## Plasmodium falciparum PF3D7_1433600, Signal peptidase complex subunit 1

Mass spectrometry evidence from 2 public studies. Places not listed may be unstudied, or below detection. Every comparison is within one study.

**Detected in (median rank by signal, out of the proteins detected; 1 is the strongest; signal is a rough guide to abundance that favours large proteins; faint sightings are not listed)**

gametocytes  #1200 of 4300 (1 study)
cultured cells  #2700 of 4100 (1 study)

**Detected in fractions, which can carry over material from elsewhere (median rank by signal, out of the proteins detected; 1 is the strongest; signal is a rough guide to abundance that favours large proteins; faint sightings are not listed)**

gametocytes, 45-60% sucrose fraction  #290 of 1700 (1 study)
gametocytes, 35-45% sucrose fraction  #290 of 1700 (1 study)